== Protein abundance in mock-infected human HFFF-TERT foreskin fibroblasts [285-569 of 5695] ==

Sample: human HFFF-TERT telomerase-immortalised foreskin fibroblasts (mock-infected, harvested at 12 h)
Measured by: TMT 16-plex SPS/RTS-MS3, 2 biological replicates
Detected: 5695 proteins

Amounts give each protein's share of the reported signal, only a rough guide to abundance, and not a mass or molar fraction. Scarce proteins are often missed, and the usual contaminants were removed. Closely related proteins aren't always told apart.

FACT complex subunit SPT16 (SUPT16H) — 690 ppm
Heterogeneous nuclear ribonucleoprotein U-like protein 2 (HNRNPUL2) — 680 ppm
Insulin-like growth factor 2 mRNA-binding protein 3 (IGF2BP3) — 680 ppm
Rab GDP dissociation inhibitor alpha (GDI1) — 680 ppm
Protein disulfide-isomerase A6 (PDIA6) — 680 ppm
RuvB-like 1 (RUVBL1) — 670 ppm
Large ribosomal subunit protein eL32 (RPL32) — 670 ppm
ATP-dependent DNA helicase Q1 (RECQL) — 670 ppm
Elongation factor Tu, mitochondrial (TUFM) — 670 ppm
Heterogeneous nuclear ribonucleoproteins A2/B1 (HNRNPA2B1) — 670 ppm
26S proteasome non-ATPase regulatory subunit 13 (PSMD13) — 670 ppm
Scaffold protein ILK (ILK) — 670 ppm
Glyoxalase domain-containing protein 4 (GLOD4) — 670 ppm
Adenosylhomocysteinase (AHCY) — 670 ppm
Heterogeneous nuclear ribonucleoprotein A3 (HNRNPA3) — 670 ppm
Glutathione S-transferase omega-1 (GSTO1) — 670 ppm
Small ribosomal subunit protein eS12 (RPS12) — 670 ppm
Phenylalanine--tRNA ligase beta subunit (FARSB) — 660 ppm
Proteasome adapter and scaffold protein ECM29 (ECPAS) — 660 ppm
Calpain-2 catalytic subunit (CAPN2) — 660 ppm
PDZ and LIM domain protein 7 (PDLIM7) — 660 ppm
DNA replication licensing factor MCM3 (MCM3) — 660 ppm
Uveal autoantigen with coiled-coil domains and ankyrin repeats (UACA) — 660 ppm
N-alpha-acetyltransferase 15, NatA auxiliary subunit (NAA15) — 660 ppm
AP-3 complex subunit beta-1 (AP3B1) — 650 ppm
Prohibitin 1 (PHB1) — 650 ppm
Heterogeneous nuclear ribonucleoprotein Q (SYNCRIP) — 650 ppm
Phosphoglucomutase-1 (PGM1) — 650 ppm
Actin-related protein 3 (ACTR3) — 650 ppm
DNA replication licensing factor MCM5 (MCM5) — 650 ppm
Non-selective voltage-gated ion channel VDAC2 (VDAC2) — 650 ppm
Large ribosomal subunit protein uL14 (RPL23) — 650 ppm
MICOS complex subunit MIC60 (IMMT) — 650 ppm
26S proteasome non-ATPase regulatory subunit 11 (PSMD11) — 640 ppm
Trifunctional enzyme subunit beta, mitochondrial (HADHB) — 640 ppm
Rho-associated protein kinase 2 (ROCK2) — 640 ppm
Inosine-5'-monophosphate dehydrogenase 2 (IMPDH2) — 640 ppm
Proliferation marker protein Ki-67 (MKI67) — 630 ppm
Large ribosomal subunit protein uL18 (RPL5) — 630 ppm
Protein disulfide-isomerase TMX3 (TMX3) — 630 ppm
eIF5-mimic protein 2 (BZW1) — 630 ppm
GTP-binding nuclear protein Ran (RAN) — 630 ppm
Small ribosomal subunit protein uS2 (RPSA) — 630 ppm
Eukaryotic initiation factor 4A-II (EIF4A2) — 630 ppm
Aldo-keto reductase family 1 member A1 (AKR1A1) — 630 ppm
Tropomyosin alpha-1 chain (TPM1) — 620 ppm
Nuclear autoantigenic sperm protein (NASP) — 620 ppm
Large ribosomal subunit protein eL14 (RPL14) — 620 ppm
Splicing factor, proline- and glutamine-rich (SFPQ) — 620 ppm
Peroxiredoxin-5, mitochondrial (PRDX5) — 620 ppm
Myb-binding protein 1A (MYBBP1A) — 620 ppm
Fermitin family homolog 2 (FERMT2) — 620 ppm
Structural maintenance of chromosomes protein 2 (SMC2) — 620 ppm
Mitochondrial adenyl nucleotide antiporter SLC25A24 (SLC25A24) — 620 ppm
Far upstream element-binding protein 2 (KHSRP) — 620 ppm
Beta-hexosaminidase subunit beta (HEXB) — 620 ppm
Protein flightless-1 homolog (FLII) — 620 ppm
Histone H1.5 (H1-5) — 620 ppm
Heterogeneous nuclear ribonucleoprotein D-like (HNRNPDL) — 620 ppm
Eukaryotic peptide chain release factor GTP-binding subunit ERF3A (GSPT1) — 620 ppm
AP-2 complex subunit mu (AP2M1) — 610 ppm
DNA replication licensing factor MCM6 (MCM6) — 610 ppm
26S proteasome regulatory subunit 6A (PSMC3) — 610 ppm
Eukaryotic translation initiation factor 3 subunit D (EIF3D) — 610 ppm
Src substrate cortactin (CTTN) — 610 ppm
Proteasome subunit alpha type-4 (PSMA4) — 610 ppm
Cytoplasmic dynein 1 light intermediate chain 1 (DYNC1LI1) — 610 ppm
Large ribosomal subunit protein eL6 (RPL6) — 610 ppm
10 kDa heat shock protein, mitochondrial (HSPE1) — 610 ppm
Unconventional myosin-Ib (MYO1B) — 610 ppm
Protein S100-A11 (S100A11) — 610 ppm
Isocitrate dehydrogenase [NADP], mitochondrial (IDH2) — 610 ppm
Protein transport protein Sec31A (SEC31A) — 600 ppm
Aspartyl/asparaginyl beta-hydroxylase (ASPH) — 600 ppm
Annexin A2 (ANXA2) — 600 ppm
Neprilysin (MME) — 600 ppm
ADP/ATP translocase 1 (SLC25A4) — 600 ppm
26S proteasome regulatory subunit 8 (PSMC5) — 600 ppm
Serine--tRNA ligase, cytoplasmic (SARS1) — 600 ppm
Septin-7 (SEPTIN7) — 600 ppm
Glycogen phosphorylase, brain form (PYGB) — 600 ppm
Very long-chain specific acyl-CoA dehydrogenase, mitochondrial (ACADVL) — 600 ppm
Actin-related protein 2 (ACTR2) — 600 ppm
Cysteine and glycine-rich protein 1 (CSRP1) — 600 ppm
Non-POU domain-containing octamer-binding protein (NONO) — 600 ppm
Small ribosomal subunit protein eS6 (RPS6) — 600 ppm
Ras-related protein Rab-7a (RAB7A) — 590 ppm
SUMO-activating enzyme subunit 2 (UBA2) — 590 ppm
Structural maintenance of chromosomes protein 1A (SMC1A) — 590 ppm
Large ribosomal subunit protein uL6 (RPL9) — 590 ppm
Prosaposin (PSAP) — 590 ppm
Prolyl 4-hydroxylase subunit alpha-1 (P4HA1) — 590 ppm
Splicing factor 3A subunit 1 (SF3A1) — 590 ppm
Large ribosomal subunit protein uL23 (RPL23A) — 590 ppm
Protein arginine N-methyltransferase 1 (PRMT1) — 590 ppm
UTP--glucose-1-phosphate uridylyltransferase (UGP2) — 590 ppm
Large ribosomal subunit protein uL1 (RPL10A) — 580 ppm
Polyadenylate-binding protein 1 (PABPC1) — 580 ppm
Splicing factor 3B subunit 2 (SF3B2) — 580 ppm
Histone H3.1 (H3C1) — 580 ppm
Ubiquitin-conjugating enzyme E2 N (UBE2N) — 580 ppm
ADP-ribosylation factor 1 (ARF1) — 580 ppm
Caprin-1 (CAPRIN1) — 580 ppm
Septin-11 (SEPTIN11) — 580 ppm
Trifunctional purine biosynthetic protein adenosine-3 (GART) — 570 ppm
E3 ubiquitin-protein ligase HUWE1 (HUWE1) — 570 ppm
14-3-3 protein gamma (YWHAG) — 570 ppm
Proliferating cell nuclear antigen (PCNA) — 570 ppm
Nuclear migration protein nudC (NUDC) — 570 ppm
Large ribosomal subunit protein uL22 (RPL17) — 560 ppm
Hsp90 co-chaperone Cdc37 (CDC37) — 560 ppm
BOS complex subunit NOMO2 (NOMO2) — 560 ppm
DNA topoisomerase 1 (TOP1) — 560 ppm
ATP-binding cassette sub-family E member 1 (ABCE1) — 560 ppm
D-3-phosphoglycerate dehydrogenase (PHGDH) — 560 ppm
LIM and SH3 domain protein 1 (LASP1) — 560 ppm
Tripeptidyl-peptidase 2 (TPP2) — 560 ppm
Large ribosomal subunit protein uL13 (RPL13A) — 560 ppm
Glutaredoxin-3 (GLRX3) — 550 ppm
POTE ankyrin domain family member I (POTEI) — 550 ppm
Zyxin (ZYX) — 550 ppm
Glucosidase 2 subunit beta (PRKCSH) — 550 ppm
Serine hydroxymethyltransferase, mitochondrial (SHMT2) — 550 ppm
Vacuolar protein sorting-associated protein 35 (VPS35) — 550 ppm
Sarcoplasmic/endoplasmic reticulum calcium ATPase 2 (ATP2A2) — 550 ppm
Signal recognition particle receptor subunit alpha (SRPRA) — 550 ppm
26S proteasome regulatory subunit 4 (PSMC1) — 550 ppm
Insulin-like growth factor 2 mRNA-binding protein 2 (IGF2BP2) — 550 ppm
Acetyl-CoA acetyltransferase, mitochondrial (ACAT1) — 550 ppm
DnaJ homolog subfamily C member 13 (DNAJC13) — 550 ppm
Small ribosomal subunit protein eS7 (RPS7) — 550 ppm
Carbonyl reductase [NADPH] 1 (CBR1) — 550 ppm
ATP synthase F(1) complex subunit gamma, mitochondrial (ATP5F1C) — 550 ppm
Translationally-controlled tumor protein (TPT1) — 550 ppm
Extended synaptotagmin-1 (ESYT1) — 550 ppm
Ubiquitin carboxyl-terminal hydrolase 14 (USP14) — 550 ppm
Ubiquitin carboxyl-terminal hydrolase 5 (USP5) — 550 ppm
Large ribosomal subunit protein eL18 (RPL18) — 540 ppm
Lysine--tRNA ligase (KARS1) — 540 ppm
GMP synthase [glutamine-hydrolyzing] (GMPS) — 540 ppm
Protein transport protein Sec23A (SEC23A) — 540 ppm
ATP-dependent RNA helicase DHX15 (DHX15) — 540 ppm
Signal transducer and activator of transcription 1-alpha/beta (STAT1) — 540 ppm
Aspartate--tRNA ligase, cytoplasmic (DARS1) — 530 ppm
Coactosin-like protein (COTL1) — 530 ppm
Phosphoserine aminotransferase (PSAT1) — 530 ppm
Histone H1.3 (H1-3) — 530 ppm
UDP-N-acetylhexosamine pyrophosphorylase (UAP1) — 530 ppm
Cold shock domain-containing protein E1 (CSDE1) — 530 ppm
Golgin subfamily B member 1 (GOLGB1) — 530 ppm
Inorganic pyrophosphatase (PPA1) — 530 ppm
Lactoylglutathione lyase (GLO1) — 530 ppm
Structural maintenance of chromosomes protein 3 (SMC3) — 530 ppm
Protein S100-A6 (S100A6) — 530 ppm
5'-nucleotidase (NT5E) — 530 ppm
26S proteasome non-ATPase regulatory subunit 12 (PSMD12) — 530 ppm
Fatty acid CoA ligase Acsl3 (ACSL3) — 520 ppm
Eukaryotic translation initiation factor 3 subunit C (EIF3C) — 520 ppm
Ras GTPase-activating protein-binding protein 1 (G3BP1) — 520 ppm
General vesicular transport factor p115 (USO1) — 520 ppm
Eukaryotic initiation factor 4A-I (EIF4A1) — 520 ppm
AP-3 complex subunit delta-1 (AP3D1) — 520 ppm
Glycerol-3-phosphate dehydrogenase, mitochondrial (GPD2) — 520 ppm
Histone H2AX (H2AX) — 520 ppm
Eukaryotic translation initiation factor 5A-1 (EIF5A) — 520 ppm
Nucleosome assembly protein 1-like 1 (NAP1L1) — 520 ppm
ADP-sugar pyrophosphatase (NUDT5) — 520 ppm
SUMO-activating enzyme subunit 1 (SAE1) — 520 ppm
Heterochromatin protein 1-binding protein 3 (HP1BP3) — 510 ppm
DNA replication licensing factor MCM4 (MCM4) — 510 ppm
Valine--tRNA ligase (VARS1) — 510 ppm
Brain acid soluble protein 1 (BASP1) — 510 ppm
Thioredoxin domain-containing protein 5 (TXNDC5) — 510 ppm
Alpha-aminoadipic semialdehyde dehydrogenase (ALDH7A1) — 510 ppm
DNA replication licensing factor MCM2 (MCM2) — 510 ppm
Small ribosomal subunit protein uS15 (RPS13) — 510 ppm
Procollagen-lysine,2-oxoglutarate 5-dioxygenase 2 (PLOD2) — 510 ppm
RuvB-like 2 (RUVBL2) — 510 ppm
Cartilage-associated protein (CRTAP) — 510 ppm
Ubiquitin carboxyl-terminal hydrolase 7 (USP7) — 510 ppm
Small ribosomal subunit protein uS13 (RPS18) — 510 ppm
Hsc70-interacting protein (ST13) — 510 ppm
RNA transcription, translation and transport factor protein (RTRAF) — 510 ppm
PDZ and LIM domain protein 1 (PDLIM1) — 500 ppm
Glutamine--tRNA ligase (QARS1) — 500 ppm
Band 4.1-like protein 2 (EPB41L2) — 500 ppm
Proteasome subunit alpha type-3 (PSMA3) — 500 ppm
Large ribosomal subunit protein eL13 (RPL13) — 500 ppm
Aconitate hydratase, mitochondrial (ACO2) — 500 ppm
Calpain-1 catalytic subunit (CAPN1) — 500 ppm
Large ribosomal subunit protein uL2 (RPL8) — 500 ppm
Signal recognition particle subunit SRP54 (SRP54) — 500 ppm
Annexin A4 (ANXA4) — 500 ppm
Alpha-centractin (ACTR1A) — 500 ppm
Probable ATP-dependent RNA helicase DDX46 (DDX46) — 490 ppm
Polyubiquitin-C (UBC) — 490 ppm
Atlastin-3 (ATL3) — 490 ppm
Calumenin (CALU) — 490 ppm
Nuclear pore complex protein Nup93 (NUP93) — 490 ppm
Ornithine aminotransferase, mitochondrial (OAT) — 490 ppm
Matrin-3 (MATR3) — 490 ppm
DNA replication licensing factor MCM7 (MCM7) — 490 ppm
Peroxiredoxin-4 (PRDX4) — 490 ppm
Small ribosomal subunit protein eS25 (RPS25) — 490 ppm
Sterol carrier protein 2 (SCP2) — 490 ppm
Glutamine--fructose-6-phosphate aminotransferase [isomerizing] 1 (GFPT1) — 490 ppm
Nucleolar RNA helicase 2 (DDX21) — 490 ppm
Protein Niban 1 (NIBAN1) — 480 ppm
Cytosol aminopeptidase (LAP3) — 480 ppm
Protein NOXP20 (FAM114A1) — 480 ppm
Thioredoxin-dependent peroxide reductase, mitochondrial (PRDX3) — 480 ppm
Eukaryotic translation initiation factor 3 subunit E (EIF3E) — 480 ppm
Transforming protein RhoA (RHOA) — 480 ppm
COP9 signalosome complex subunit 2 (COPS2) — 480 ppm
Asparagine synthetase [glutamine-hydrolyzing] (ASNS) — 480 ppm
Serpin B6 (SERPINB6) — 480 ppm
Ubiquitin-like modifier-activating enzyme 6 (UBA6) — 480 ppm
Endoplasmic reticulum resident protein 29 (ERP29) — 480 ppm
EH domain-containing protein 4 (EHD4) — 480 ppm
Procollagen-lysine,2-oxoglutarate 5-dioxygenase 1 (PLOD1) — 480 ppm
Eukaryotic translation initiation factor 2 subunit 2 (EIF2S2) — 480 ppm
Nicotinamide phosphoribosyltransferase (NAMPT) — 480 ppm
Large ribosomal subunit protein eL20 (RPL18A) — 480 ppm
Protein transport protein Sec24D (SEC24D) — 480 ppm
Stathmin (STMN1) — 480 ppm
ADP/ATP translocase 2 (SLC25A5) — 470 ppm
Citrate synthase, mitochondrial (CS) — 470 ppm
Integrin alpha-V (ITGAV) — 470 ppm
Ribosomal L1 domain-containing protein 1 (RSL1D1) — 470 ppm
Condensin complex subunit 1 (NCAPD2) — 470 ppm
Large ribosomal subunit protein eL33 (RPL35A) — 470 ppm
Serine-threonine kinase receptor-associated protein (STRAP) — 470 ppm
Importin-7 (IPO7) — 470 ppm
Dynactin subunit 1 (DCTN1) — 470 ppm
Large ribosomal subunit protein P2 (RPLP2) — 470 ppm
Peroxisomal multifunctional enzyme type 2 (HSD17B4) — 470 ppm
Probable E3 ubiquitin-protein ligase HERC4 (HERC4) — 470 ppm
Delta-1-pyrroline-5-carboxylate synthase (ALDH18A1) — 470 ppm
Bifunctional phosphoribosylaminoimidazole carboxylase/phosphoribosylaminoimidazole succinocarboxamide synthetase (PAICS) — 470 ppm
SERPINE1 mRNA-binding protein 1 (SERBP1) — 470 ppm
Beta/gamma crystallin domain-containing protein 1 (CRYBG1) — 470 ppm
Small ribosomal subunit protein uS12 (RPS23) — 470 ppm
Asparagine--tRNA ligase, cytoplasmic (NARS1) — 470 ppm
Aldo-keto reductase family 1 member B1 (AKR1B1) — 460 ppm
Sorting nexin-6 (SNX6) — 460 ppm
Hepatoma-derived growth factor (HDGF) — 460 ppm
Protein Niban 2 (NIBAN2) — 460 ppm
Eukaryotic translation initiation factor 3 subunit M (EIF3M) — 460 ppm
Phosphoacetylglucosamine mutase (PGM3) — 460 ppm
Matrix-remodeling-associated protein 5 (MXRA5) — 460 ppm
26S proteasome regulatory subunit 6B (PSMC4) — 460 ppm
Myosin light polypeptide 6 (MYL6) — 460 ppm
Acidic leucine-rich nuclear phosphoprotein 32 family member B (ANP32B) — 460 ppm
Microtubule-associated protein RP/EB family member 1 (MAPRE1) — 460 ppm
Golgin subfamily A member 4 (GOLGA4) — 460 ppm
Calcyclin-binding protein (CACYBP) — 460 ppm
NAD(P) transhydrogenase, mitochondrial (NNT) — 460 ppm
Eukaryotic translation initiation factor 3 subunit I (EIF3I) — 460 ppm
Mitochondrial 10-formyltetrahydrofolate dehydrogenase (ALDH1L2) — 460 ppm
Switch-associated protein 70 (SWAP70) — 460 ppm
Small ribosomal subunit protein eS17 (RPS17) — 450 ppm
Prohibitin-2 (PHB2) — 450 ppm
TATA-binding protein-associated factor 2N (TAF15) — 450 ppm
Eukaryotic translation initiation factor 3 subunit F (EIF3F) — 450 ppm
Proteasome subunit alpha type-7 (PSMA7) — 450 ppm
Peptidyl-prolyl cis-trans isomerase FKBP10 (FKBP10) — 450 ppm
Synaptic vesicle membrane protein VAT-1 homolog (VAT1) — 450 ppm
Adenylosuccinate synthetase isozyme 2 (ADSS2) — 450 ppm
Double-stranded RNA-specific adenosine deaminase (ADAR) — 450 ppm
CD109 antigen (CD109) — 450 ppm
ERO1-like protein alpha (ERO1A) — 450 ppm
Poly(rC)-binding protein 1 (PCBP1) — 450 ppm
RNA-binding motif protein, X chromosome (RBMX) — 440 ppm
Septin-8 (SEPTIN8) — 440 ppm
Eukaryotic initiation factor 4A-III (EIF4A3) — 440 ppm
Large ribosomal subunit protein eL28 (RPL28) — 440 ppm
Large ribosomal subunit protein eL31 (RPL31) — 440 ppm
Peripherin (PRPH) — 440 ppm
Chromodomain-helicase-DNA-binding protein 4 (CHD4) — 440 ppm
Nucleobindin-2 (NUCB2) — 440 ppm
Small ribosomal subunit protein eS24 (RPS24) — 440 ppm
Alpha-parvin (PARVA) — 440 ppm
Proteasome activator complex subunit 3 (PSME3) — 440 ppm
Kinesin light chain 1 (KLC1) — 440 ppm
Succinate--CoA ligase [GDP-forming] subunit beta, mitochondrial (SUCLG2) — 440 ppm